## At1g18250, Thaumatin-like protein in Arabidopsis thaliana

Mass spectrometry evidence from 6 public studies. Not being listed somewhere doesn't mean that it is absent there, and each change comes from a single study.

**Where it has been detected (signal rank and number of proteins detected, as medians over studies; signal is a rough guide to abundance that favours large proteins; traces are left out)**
• leaf: #2100 of 4300 (1 study)
• root: #3500 of 7800 (2 studies, 2400 to 4500)
• seed: #4500 of 7800 (1 study)

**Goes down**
• lon1-1 mutant vs wild type Col-0, in 8-day-old dark-grown seedlings of Arabidopsis thaliana: 2-fold (n=3)
• nitrogen starvation vs control with nitrogen, in atg7 knockout, in Arabidopsis thaliana plants: quantified only in atg7 control (n=4)